**Proteins secreted by cultured human fallopian tube secretory epithelial cells (1 to 140 of 1120)**

Secretory (PAX8-positive) epithelial cells were isolated from fallopian tube tissue removed at postpartum tubal ligation and expanded in culture. After a brief starvation, the cells were kept for 24 h in serum-free medium with epidermal growth factor and an insulin-transferrin-selenium supplement, and the proteins released into this conditioned medium were analysed. These are untreated control cultures from a study of the ovulation-inducing drug clomiphene citrate.

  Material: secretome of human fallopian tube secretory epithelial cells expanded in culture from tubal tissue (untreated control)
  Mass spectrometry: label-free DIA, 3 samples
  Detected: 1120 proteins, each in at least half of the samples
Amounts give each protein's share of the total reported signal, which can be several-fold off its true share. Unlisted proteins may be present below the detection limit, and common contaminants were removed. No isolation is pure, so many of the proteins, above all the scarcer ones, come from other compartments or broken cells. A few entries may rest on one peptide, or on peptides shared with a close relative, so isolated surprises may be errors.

{"rank": 1, "gene": "FN1", "protein id": "P02751", "description": "Fibronectin", "abundance (%)": 6.1, "found in": "3/3", "usual location": "secreted and extracellular space"}
{"rank": 2, "gene": "ACTB/ACTG1", "protein id": "P60709", "description": "Actin, cytoplasmic 1", "abundance (%)": 2.5, "found in": "3/3", "usual location": "cytoplasm and cytoskeleton"}
{"rank": 3, "gene": "SPARC", "protein id": "P09486", "description": "SPARC", "abundance (%)": 2.5, "found in": "3/3", "usual location": "secreted and extracellular space"}
{"rank": 4, "gene": "COL1A1", "protein id": "P02452", "description": "Collagen alpha-1(I) chain", "abundance (%)": 2.1, "found in": "3/3", "usual location": "secreted and extracellular space"}
{"rank": 5, "gene": "TGFBI", "protein id": "Q15582", "description": "Transforming growth factor-beta-induced protein ig-h3", "abundance (%)": 1.8, "found in": "3/3", "usual location": "secreted and extracellular space"}
{"rank": 6, "gene": "SERPINE1", "protein id": "P05121", "description": "Plasminogen activator inhibitor 1", "abundance (%)": 1.7, "found in": "3/3", "usual location": "secreted"}
{"rank": 7, "gene": "MMP7", "protein id": "P09237", "description": "Matrilysin", "abundance (%)": 1.7, "found in": "3/3", "usual location": "secreted and extracellular space"}
{"rank": 8, "gene": "COL1A2", "protein id": "P08123", "description": "Collagen alpha-2(I) chain", "abundance (%)": 1.5, "found in": "3/3", "usual location": "secreted and extracellular space"}
{"rank": 9, "gene": "MMP1", "protein id": "P03956", "description": "Interstitial collagenase", "abundance (%)": 0.9, "found in": "3/3", "usual location": "secreted and extracellular space"}
{"rank": 10, "gene": "IGFBP7", "protein id": "Q16270", "description": "Insulin-like growth factor-binding protein 7", "abundance (%)": 0.86, "found in": "3/3", "usual location": "secreted"}
{"rank": 11, "gene": "PFN1", "protein id": "P07737", "description": "Profilin-1", "abundance (%)": 0.81, "found in": "3/3", "usual location": "cytoplasm and cytoskeleton"}
{"rank": 12, "gene": "CFL2/CFL1", "protein id": "Q9Y281", "description": "Cofilin-2", "abundance (%)": 0.72, "found in": "3/3", "usual location": "nucleus and cytoplasm"}
{"rank": 13, "gene": "S100A6", "protein id": "P06703", "description": "Protein S100-A6", "abundance (%)": 0.71, "found in": "3/3", "usual location": "nucleus and cytoplasm"}
{"rank": 14, "gene": "LGALS1", "protein id": "P09382", "description": "Galectin-1", "abundance (%)": 0.71, "found in": "3/3", "usual location": "secreted and extracellular space"}
{"rank": 15, "gene": "ACTA1/ACTA2/ACTC1", "protein id": "P68133", "description": "Actin, alpha skeletal muscle", "abundance (%)": 0.63, "found in": "3/3", "usual location": "cytoplasm and cytoskeleton"}
{"rank": 16, "gene": "THBS1", "protein id": "P07996", "description": "Thrombospondin-1", "abundance (%)": 0.62, "found in": "3/3", "usual location": "secreted and cell surface"}
{"rank": 17, "gene": "TIMP1", "protein id": "P01033", "description": "Metalloproteinase inhibitor 1", "abundance (%)": 0.62, "found in": "3/3", "usual location": "secreted"}
{"rank": 18, "gene": "CTSB", "protein id": "P07858", "description": "Cathepsin B", "abundance (%)": 0.56, "found in": "3/3", "usual location": "lysosome and melanosome"}
{"rank": 19, "gene": "EEF1A1", "protein id": "P68104", "description": "Elongation factor 1-alpha 1", "abundance (%)": 0.5, "found in": "3/3", "usual location": "cytoplasm and nucleus"}
{"rank": 20, "gene": "GAPDH", "protein id": "P04406", "description": "Glyceraldehyde-3-phosphate dehydrogenase", "abundance (%)": 0.5, "found in": "3/3", "usual location": "cytoplasm and cytosol"}
{"rank": 21, "gene": "VIM", "protein id": "P08670", "description": "Vimentin", "abundance (%)": 0.48, "found in": "3/3", "usual location": "cytoplasm and cytoskeleton"}
{"rank": 22, "gene": "IGFBP3", "protein id": "P17936", "description": "Insulin-like growth factor-binding protein 3", "abundance (%)": 0.47, "found in": "3/3", "usual location": "secreted and nucleus"}
{"rank": 23, "gene": "PKM", "protein id": "P14618", "description": "Pyruvate kinase PKM", "abundance (%)": 0.47, "found in": "3/3", "usual location": "cytoplasm and nucleus"}
{"rank": 24, "gene": "LDHA", "protein id": "P00338", "description": "L-lactate dehydrogenase A chain", "abundance (%)": 0.44, "found in": "3/3", "usual location": "cytoplasm"}
{"rank": 25, "gene": "ANXA2", "protein id": "P07355", "description": "Annexin A2", "abundance (%)": 0.44, "found in": "3/3", "usual location": "secreted and extracellular space"}
{"rank": 26, "gene": "YWHAZ", "protein id": "P63104", "description": "14-3-3 protein zeta/delta", "abundance (%)": 0.43, "found in": "3/3", "usual location": "cytoplasm and melanosome"}
{"rank": 27, "gene": "TMSB10", "protein id": "P63313", "description": "Thymosin beta-10", "abundance (%)": 0.43, "found in": "3/3", "usual location": "cytoplasm and cytoskeleton"}
{"rank": 28, "gene": "LGALS3BP", "protein id": "Q08380", "description": "Galectin-3-binding protein", "abundance (%)": 0.41, "found in": "3/3", "usual location": "secreted and extracellular space"}
{"rank": 29, "gene": "TUBAL3/TUBA1A/TUBA4A", "protein id": "A6NHL2", "description": "Tubulin alpha chain-like 3", "abundance (%)": 0.39, "found in": "3/3", "usual location": "cytoplasm and cytoskeleton"}
{"rank": 30, "gene": "TPM4", "protein id": "P67936", "description": "Tropomyosin alpha-4 chain", "abundance (%)": 0.37, "found in": "3/3", "usual location": "cytoplasm and cytoskeleton"}
{"rank": 31, "gene": "MMP2", "protein id": "P08253", "description": "72 kDa type IV collagenase", "abundance (%)": 0.36, "found in": "3/3", "usual location": "secreted and extracellular space"}
{"rank": 32, "gene": "ALDOA/ALDOC", "protein id": "P04075", "description": "Fructose-bisphosphate aldolase A", "abundance (%)": 0.36, "found in": "3/3", "usual location": "cytoplasm and myofibril"}
{"rank": 33, "gene": "LCN2", "protein id": "P80188", "description": "Neutrophil gelatinase-associated lipocalin", "abundance (%)": 0.35, "found in": "3/3", "usual location": "secreted and cytoplasmic granule lumen"}
{"rank": 34, "gene": "CALM2/CALM3", "protein id": "P0DP24", "description": "Calmodulin-2", "abundance (%)": 0.35, "found in": "3/3", "usual location": "cytoplasm and cytoskeleton"}
{"rank": 35, "gene": "TUBB4A/TUBB", "protein id": "P04350", "description": "Tubulin beta-4A chain", "abundance (%)": 0.34, "found in": "3/3", "usual location": "cytoplasm and cytoskeleton"}
{"rank": 36, "gene": "COL6A1", "protein id": "P12109", "description": "Collagen alpha-1(VI) chain", "abundance (%)": 0.31, "found in": "3/3", "usual location": "secreted and extracellular space"}
{"rank": 37, "gene": "HSP90AA1/HSP90AB1", "protein id": "P07900", "description": "Heat shock protein HSP 90-alpha", "abundance (%)": 0.31, "found in": "3/3", "usual location": "nucleus and cytoplasm"}
{"rank": 38, "gene": "VCAN", "protein id": "P13611", "description": "Versican core protein", "abundance (%)": 0.31, "found in": "3/3", "usual location": "secreted and extracellular space"}
{"rank": 39, "gene": "DKK3", "protein id": "Q9UBP4", "description": "Dickkopf-related protein 3", "abundance (%)": 0.29, "found in": "3/3", "usual location": "secreted"}
{"rank": 40, "gene": "B2M", "protein id": "P61769", "description": "Beta-2-microglobulin", "abundance (%)": 0.29, "found in": "3/3", "usual location": "secreted and cell surface"}
{"rank": 41, "gene": "HSPA6", "protein id": "P17066", "description": "Heat shock 70 kDa protein 6", "abundance (%)": 0.29, "found in": "3/3", "usual location": ""}
{"rank": 42, "gene": "GSTP1", "protein id": "P09211", "description": "Glutathione S-transferase P", "abundance (%)": 0.28, "found in": "3/3", "usual location": "cytoplasm and mitochondrion"}
{"rank": 43, "gene": "SDC4", "protein id": "P31431", "description": "Syndecan-4", "abundance (%)": 0.28, "found in": "3/3", "usual location": "membrane and secreted"}
{"rank": 44, "gene": "MIF", "protein id": "P14174", "description": "Macrophage migration inhibitory factor", "abundance (%)": 0.27, "found in": "3/3", "usual location": "secreted and cytoplasm"}
{"rank": 45, "gene": "H4C1", "protein id": "P62805", "description": "Histone H4", "abundance (%)": 0.27, "found in": "3/3", "usual location": "nucleus and chromosome"}
{"rank": 46, "gene": "PTMA", "protein id": "P06454", "description": "Prothymosin alpha", "abundance (%)": 0.25, "found in": "3/3", "usual location": "nucleus"}
{"rank": 47, "gene": "MT1G/MT1X/MT2A/…", "protein id": "P13640", "description": "Metallothionein-1G", "abundance (%)": 0.24, "found in": "3/3", "usual location": ""}
{"rank": 48, "gene": "INHBA", "protein id": "P08476", "description": "Inhibin beta A chain", "abundance (%)": 0.24, "found in": "3/3", "usual location": "secreted"}
{"rank": 49, "gene": "KRT7", "protein id": "P08729", "description": "Keratin, type II cytoskeletal 7", "abundance (%)": 0.24, "found in": "3/3", "usual location": "cytoplasm"}
{"rank": 50, "gene": "IGFBP2", "protein id": "P18065", "description": "Insulin-like growth factor-binding protein 2", "abundance (%)": 0.23, "found in": "3/3", "usual location": "secreted"}
{"rank": 51, "gene": "FSTL1", "protein id": "Q12841", "description": "Follistatin-related protein 1", "abundance (%)": 0.23, "found in": "3/3", "usual location": "secreted"}
{"rank": 52, "gene": "RPL4", "protein id": "P36578", "description": "Large ribosomal subunit protein uL4", "abundance (%)": 0.23, "found in": "3/3", "usual location": "cytoplasm"}
{"rank": 53, "gene": "MMP3", "protein id": "P08254", "description": "Stromelysin-1", "abundance (%)": 0.21, "found in": "3/3", "usual location": "secreted and extracellular space"}
{"rank": 54, "gene": "COL6A3", "protein id": "P12111", "description": "Collagen alpha-3(VI) chain", "abundance (%)": 0.21, "found in": "3/3", "usual location": "secreted and extracellular space"}
{"rank": 55, "gene": "HSPA2/HSPA1A/HSPA5/…", "protein id": "P54652", "description": "Heat shock-related 70 kDa protein 2", "abundance (%)": 0.21, "found in": "3/3", "usual location": "cytoplasm and cytoskeleton"}
{"rank": 56, "gene": "COL4A2", "protein id": "P08572", "description": "Collagen alpha-2(IV) chain", "abundance (%)": 0.21, "found in": "3/3", "usual location": "secreted and extracellular space"}
{"rank": 57, "gene": "QSOX1", "protein id": "O00391", "description": "Sulfhydryl oxidase 1", "abundance (%)": 0.21, "found in": "3/3", "usual location": "Golgi and secreted"}
{"rank": 58, "gene": "ENO1", "protein id": "P06733", "description": "Alpha-enolase", "abundance (%)": 0.2, "found in": "3/3", "usual location": "cytoplasm and cell membrane"}
{"rank": 59, "gene": "HSPG2", "protein id": "P98160", "description": "Basement membrane-specific heparan sulfate proteoglycan core protein", "abundance (%)": 0.2, "found in": "3/3", "usual location": "secreted and extracellular space"}
{"rank": 60, "gene": "TUBB3/TUBB6", "protein id": "Q13509", "description": "Tubulin beta-3 chain", "abundance (%)": 0.2, "found in": "3/3", "usual location": "cytoplasm and cytoskeleton"}
{"rank": 61, "gene": "KRT8", "protein id": "P05787", "description": "Keratin, type II cytoskeletal 8", "abundance (%)": 0.2, "found in": "3/3", "usual location": "cytoplasm and nucleus"}
{"rank": 62, "gene": "ACTN1", "protein id": "P12814", "description": "Alpha-actinin-1", "abundance (%)": 0.19, "found in": "3/3", "usual location": "cytoplasm and cytoskeleton"}
{"rank": 63, "gene": "COL6A2", "protein id": "P12110", "description": "Collagen alpha-2(VI) chain", "abundance (%)": 0.19, "found in": "3/3", "usual location": "secreted and extracellular space"}
{"rank": 64, "gene": "RAB1A/RAB1B", "protein id": "P62820", "description": "Ras-related protein Rab-1A", "abundance (%)": 0.19, "found in": "3/3", "usual location": "Golgi and endoplasmic reticulum"}
{"rank": 65, "gene": "MSN", "protein id": "P26038", "description": "Moesin", "abundance (%)": 0.19, "found in": "3/3", "usual location": "cell membrane and cytoplasm"}
{"rank": 66, "gene": "PRDX1", "protein id": "Q06830", "description": "Peroxiredoxin-1", "abundance (%)": 0.18, "found in": "3/3", "usual location": "cytoplasm and melanosome"}
{"rank": 67, "gene": "C3", "protein id": "P01024", "description": "Complement C3", "abundance (%)": 0.18, "found in": "3/3", "usual location": "secreted and cell surface"}
{"rank": 68, "gene": "BGN", "protein id": "P21810", "description": "Biglycan", "abundance (%)": 0.18, "found in": "3/3", "usual location": "secreted and extracellular space"}
{"rank": 69, "gene": "PPIB", "protein id": "P23284", "description": "Peptidyl-prolyl cis-trans isomerase B", "abundance (%)": 0.18, "found in": "3/3", "usual location": "virion and endoplasmic reticulum"}
{"rank": 70, "gene": "TXN", "protein id": "P10599", "description": "Thioredoxin", "abundance (%)": 0.18, "found in": "3/3", "usual location": "nucleus and cytoplasm"}
{"rank": 71, "gene": "H2AC18/H2AC11/H2AC6/…", "protein id": "Q6FI13", "description": "Histone H2A type 2-A", "abundance (%)": 0.18, "found in": "3/3", "usual location": "nucleus and chromosome"}
{"rank": 72, "gene": "CXCL6/CXCL5", "protein id": "P80162", "description": "C-X-C motif chemokine 6", "abundance (%)": 0.18, "found in": "3/3", "usual location": "secreted"}
{"rank": 73, "gene": "POSTN", "protein id": "Q15063", "description": "Periostin", "abundance (%)": 0.17, "found in": "3/3", "usual location": "Golgi and secreted"}
{"rank": 74, "gene": "CST3", "protein id": "P01034", "description": "Cystatin-C", "abundance (%)": 0.17, "found in": "3/3", "usual location": "secreted"}
{"rank": 75, "gene": "LAMC2", "protein id": "Q13753", "description": "Laminin subunit gamma-2", "abundance (%)": 0.17, "found in": "3/3", "usual location": "secreted and extracellular space"}
{"rank": 76, "gene": "TMSB4X", "protein id": "P62328", "description": "Thymosin beta-4", "abundance (%)": 0.17, "found in": "3/3", "usual location": "cytoplasm and cytoskeleton"}
{"rank": 77, "gene": "LAMA3", "protein id": "Q16787", "description": "Laminin subunit alpha-3", "abundance (%)": 0.17, "found in": "3/3", "usual location": "secreted and extracellular space"}
{"rank": 78, "gene": "CALU", "protein id": "O43852", "description": "Calumenin", "abundance (%)": 0.17, "found in": "3/3", "usual location": "endoplasmic reticulum and Golgi"}
{"rank": 79, "gene": "CCN2", "protein id": "P29279", "description": "CCN family member 2", "abundance (%)": 0.17, "found in": "3/3", "usual location": "secreted and extracellular space"}
{"rank": 80, "gene": "IGFBP4", "protein id": "P22692", "description": "Insulin-like growth factor-binding protein 4", "abundance (%)": 0.16, "found in": "3/3", "usual location": "secreted"}
{"rank": 81, "gene": "HSP90B1", "protein id": "P14625", "description": "Endoplasmin", "abundance (%)": 0.16, "found in": "3/3", "usual location": "endoplasmic reticulum and sarcoplasmic reticulum lumen"}
{"rank": 82, "gene": "COL3A1", "protein id": "P02461", "description": "Collagen alpha-1(III) chain", "abundance (%)": 0.16, "found in": "3/3", "usual location": "secreted and extracellular space"}
{"rank": 83, "gene": "HYI", "protein id": "Q5T013", "description": "Putative hydroxypyruvate isomerase", "abundance (%)": 0.16, "found in": "2/3", "usual location": ""}
{"rank": 84, "gene": "AGRN", "protein id": "O00468", "description": "Agrin", "abundance (%)": 0.16, "found in": "3/3", "usual location": "secreted and extracellular space"}
{"rank": 85, "gene": "COL12A1", "protein id": "Q99715", "description": "Collagen alpha-1(XII) chain", "abundance (%)": 0.16, "found in": "3/3", "usual location": "secreted and extracellular space"}
{"rank": 86, "gene": "TIMP2", "protein id": "P16035", "description": "Metalloproteinase inhibitor 2", "abundance (%)": 0.16, "found in": "3/3", "usual location": "secreted"}
{"rank": 87, "gene": "TGM2", "protein id": "P21980", "description": "Protein-glutamine gamma-glutamyltransferase 2", "abundance (%)": 0.16, "found in": "3/3", "usual location": "cytoplasm and cytosol"}
{"rank": 88, "gene": "TPM1", "protein id": "P09493", "description": "Tropomyosin alpha-1 chain", "abundance (%)": 0.15, "found in": "3/3", "usual location": "cytoplasm and cytoskeleton"}
{"rank": 89, "gene": "TUBA4B", "protein id": "Q9H853", "description": "Tubulin-like protein alpha-4B", "abundance (%)": 0.15, "found in": "3/3", "usual location": "cytoplasm and cytoskeleton"}
{"rank": 90, "gene": "PRDX6", "protein id": "P30041", "description": "Peroxiredoxin-6", "abundance (%)": 0.15, "found in": "3/3", "usual location": "cytoplasm and lysosome"}
{"rank": 91, "gene": "HSPA5", "protein id": "P11021", "description": "Endoplasmic reticulum chaperone BiP", "abundance (%)": 0.14, "found in": "3/3", "usual location": "endoplasmic reticulum and melanosome"}
{"rank": 92, "gene": "CALR", "protein id": "P27797", "description": "Calreticulin", "abundance (%)": 0.14, "found in": "3/3", "usual location": "endoplasmic reticulum and cytoplasm"}
{"rank": 93, "gene": "LAMB3", "protein id": "Q13751", "description": "Laminin subunit beta-3", "abundance (%)": 0.14, "found in": "3/3", "usual location": "secreted and extracellular space"}
{"rank": 94, "gene": "PPIA", "protein id": "P62937", "description": "Peptidyl-prolyl cis-trans isomerase A", "abundance (%)": 0.14, "found in": "3/3", "usual location": "cytoplasm and secreted"}
{"rank": 95, "gene": "LAMC1", "protein id": "P11047", "description": "Laminin subunit gamma-1", "abundance (%)": 0.14, "found in": "3/3", "usual location": "secreted and extracellular space"}
{"rank": 96, "gene": "FLNA", "protein id": "P21333", "description": "Filamin-A", "abundance (%)": 0.14, "found in": "3/3", "usual location": "cytoplasm and cell cortex"}
{"rank": 97, "gene": "MYH9", "protein id": "P35579", "description": "Myosin-9", "abundance (%)": 0.14, "found in": "3/3", "usual location": "cytoplasm and cytoskeleton"}
{"rank": 98, "gene": "FBN1", "protein id": "P35555", "description": "Fibrillin-1", "abundance (%)": 0.13, "found in": "3/3", "usual location": "secreted and extracellular space"}
{"rank": 99, "gene": "DSTN", "protein id": "P60981", "description": "Destrin", "abundance (%)": 0.13, "found in": "3/3", "usual location": ""}
{"rank": 100, "gene": "COL4A5/COL4A1", "protein id": "P29400", "description": "Collagen alpha-5(IV) chain", "abundance (%)": 0.13, "found in": "3/3", "usual location": "secreted and extracellular space"}
{"rank": 101, "gene": "CFI", "protein id": "P05156", "description": "Complement factor I", "abundance (%)": 0.13, "found in": "3/3", "usual location": "secreted and extracellular space"}
{"rank": 102, "gene": "THBS2", "protein id": "P35442", "description": "Thrombospondin-2", "abundance (%)": 0.13, "found in": "3/3", "usual location": ""}
{"rank": 103, "gene": "CAP1", "protein id": "Q01518", "description": "Adenylyl cyclase-associated protein 1", "abundance (%)": 0.13, "found in": "3/3", "usual location": "cell membrane"}
{"rank": 104, "gene": "EEF2", "protein id": "P13639", "description": "Elongation factor 2", "abundance (%)": 0.12, "found in": "3/3", "usual location": "cytoplasm and nucleus"}
{"rank": 105, "gene": "P4HB", "protein id": "P07237", "description": "Protein disulfide-isomerase", "abundance (%)": 0.12, "found in": "3/3", "usual location": "endoplasmic reticulum and melanosome"}
{"rank": 106, "gene": "KRT18", "protein id": "P05783", "description": "Keratin, type I cytoskeletal 18", "abundance (%)": 0.12, "found in": "3/3", "usual location": "nucleus and cytoplasm"}
{"rank": 107, "gene": "EZR", "protein id": "P15311", "description": "Ezrin", "abundance (%)": 0.12, "found in": "3/3", "usual location": "apical cell membrane and cell projection"}
{"rank": 108, "gene": "ZFYVE26", "protein id": "Q68DK2", "description": "Zinc finger FYVE domain-containing protein 26", "abundance (%)": 0.12, "found in": "3/3", "usual location": "cytoplasm and cytoskeleton"}
{"rank": 109, "gene": "PGAM1", "protein id": "P18669", "description": "Phosphoglycerate mutase 1", "abundance (%)": 0.12, "found in": "3/3", "usual location": ""}
{"rank": 110, "gene": "TPI1", "protein id": "P60174", "description": "Triosephosphate isomerase", "abundance (%)": 0.12, "found in": "3/3", "usual location": "cytoplasm"}
{"rank": 111, "gene": "UBA52/RPS27A/UBB", "protein id": "P62987", "description": "Ubiquitin-ribosomal protein eL40 fusion protein", "abundance (%)": 0.12, "found in": "3/3", "usual location": "cytoplasm and nucleus"}
{"rank": 112, "gene": "APP", "protein id": "P05067", "description": "Amyloid-beta precursor protein", "abundance (%)": 0.12, "found in": "3/3", "usual location": "cell membrane and membrane"}
{"rank": 113, "gene": "PDIA3", "protein id": "P30101", "description": "Protein disulfide-isomerase A3", "abundance (%)": 0.12, "found in": "3/3", "usual location": "endoplasmic reticulum and melanosome"}
{"rank": 114, "gene": "S100A11", "protein id": "P31949", "description": "Protein S100-A11", "abundance (%)": 0.11, "found in": "3/3", "usual location": "cytoplasm and nucleus"}
{"rank": 115, "gene": "NME2", "protein id": "P22392", "description": "Nucleoside diphosphate kinase B", "abundance (%)": 0.11, "found in": "3/3", "usual location": "cytoplasm and cell projection"}
{"rank": 116, "gene": "TUBB4B", "protein id": "P68371", "description": "Tubulin beta-4B chain", "abundance (%)": 0.11, "found in": "3/3", "usual location": "cytoplasm and cytoskeleton"}
{"rank": 117, "gene": "LAMB1", "protein id": "P07942", "description": "Laminin subunit beta-1", "abundance (%)": 0.11, "found in": "3/3", "usual location": "secreted and extracellular space"}
{"rank": 118, "gene": "H3C15/H3-5/H3-7/…", "protein id": "Q71DI3", "description": "Histone H3.2", "abundance (%)": 0.11, "found in": "3/3", "usual location": "nucleus and chromosome"}
{"rank": 119, "gene": "GPI", "protein id": "P06744", "description": "Glucose-6-phosphate isomerase", "abundance (%)": 0.11, "found in": "3/3", "usual location": "cytoplasm and secreted"}
{"rank": 120, "gene": "MFGE8", "protein id": "Q08431", "description": "Lactadherin", "abundance (%)": 0.11, "found in": "3/3", "usual location": "membrane and secreted"}
{"rank": 121, "gene": "LOXL2", "protein id": "Q9Y4K0", "description": "Lysyl oxidase homolog 2", "abundance (%)": 0.11, "found in": "3/3", "usual location": "secreted and extracellular space"}
{"rank": 122, "gene": "PSAP", "protein id": "P07602", "description": "Prosaposin", "abundance (%)": 0.11, "found in": "3/3", "usual location": "lysosome and secreted"}
{"rank": 123, "gene": "ANXA1", "protein id": "P04083", "description": "Annexin A1", "abundance (%)": 0.11, "found in": "3/3", "usual location": "nucleus and cytoplasm"}
{"rank": 124, "gene": "TAGLN", "protein id": "Q01995", "description": "Transgelin", "abundance (%)": 0.1, "found in": "3/3", "usual location": "cytoplasm"}
{"rank": 125, "gene": "EIF4A1/EIF4A2", "protein id": "P60842", "description": "Eukaryotic initiation factor 4A-I", "abundance (%)": 0.1, "found in": "3/3", "usual location": "cytoplasm and perinuclear region"}
{"rank": 126, "gene": "ANXA5", "protein id": "P08758", "description": "Annexin A5", "abundance (%)": 0.1, "found in": "3/3", "usual location": ""}
{"rank": 127, "gene": "H2BC18/H2BC12/H2BC4/…", "protein id": "Q5QNW6", "description": "Histone H2B type 2-F", "abundance (%)": 0.1, "found in": "3/3", "usual location": "nucleus and chromosome"}
{"rank": 128, "gene": "IL6", "protein id": "P05231", "description": "Interleukin-6", "abundance (%)": 0.1, "found in": "3/3", "usual location": "secreted"}
{"rank": 129, "gene": "LUM", "protein id": "P51884", "description": "Lumican", "abundance (%)": 0.1, "found in": "3/3", "usual location": "secreted and extracellular space"}
{"rank": 130, "gene": "RHBDL3", "protein id": "P58872", "description": "Rhomboid-related protein 3", "abundance (%)": 0.1, "found in": "3/3", "usual location": "membrane"}
{"rank": 131, "gene": "MYL6", "protein id": "P60660", "description": "Myosin light polypeptide 6", "abundance (%)": 0.1, "found in": "3/3", "usual location": ""}
{"rank": 132, "gene": "TAGLN2", "protein id": "P37802", "description": "Transgelin-2", "abundance (%)": 0.1, "found in": "3/3", "usual location": ""}
{"rank": 133, "gene": "NARS1", "protein id": "O43776", "description": "Asparagine--tRNA ligase, cytoplasmic", "abundance (%)": 0.099, "found in": "3/3", "usual location": "cytoplasm"}
{"rank": 134, "gene": "HNRNPA2B1", "protein id": "P22626", "description": "Heterogeneous nuclear ribonucleoproteins A2/B1", "abundance (%)": 0.098, "found in": "3/3", "usual location": "nucleus and nucleoplasm"}
{"rank": 135, "gene": "PEBP1", "protein id": "P30086", "description": "Phosphatidylethanolamine-binding protein 1", "abundance (%)": 0.096, "found in": "3/3", "usual location": "cytoplasm"}
{"rank": 136, "gene": "DNAJB11", "protein id": "Q9UBS4", "description": "DnaJ homolog subfamily B member 11", "abundance (%)": 0.096, "found in": "3/3", "usual location": "endoplasmic reticulum"}
{"rank": 137, "gene": "MYL12B/MYL12A/MYL9", "protein id": "O14950", "description": "Myosin regulatory light chain 12B", "abundance (%)": 0.095, "found in": "3/3", "usual location": ""}
{"rank": 138, "gene": "SERPINB2", "protein id": "P05120", "description": "Plasminogen activator inhibitor 2", "abundance (%)": 0.091, "found in": "3/3", "usual location": "cytoplasm and secreted"}
{"rank": 139, "gene": "KLK6", "protein id": "Q92876", "description": "Kallikrein-6", "abundance (%)": 0.09, "found in": "3/3", "usual location": "secreted and nucleus"}
{"rank": 140, "gene": "SEMA7A", "protein id": "O75326", "description": "Semaphorin-7A", "abundance (%)": 0.09, "found in": "3/3", "usual location": "cell membrane"}

Extracellular matrix proteins (fibronectin, SPARC, type I collagen, TGFBI) and matrix-remodelling enzymes (MMP7, MMP1) rank near the top, as does the protease inhibitor plasminogen activator inhibitor 1, as expected for conditioned medium. Abundant cytoplasmic proteins such as actin, GAPDH, pyruvate kinase and cofilin are also prominent, which likely reflects release from damaged or dying cells rather than secretion. Type I collagen and interstitial collagenase are more typical of stromal fibroblasts and outrank the epithelial marker keratin 7, so the culture is probably not purely epithelial and may contain stromal cells.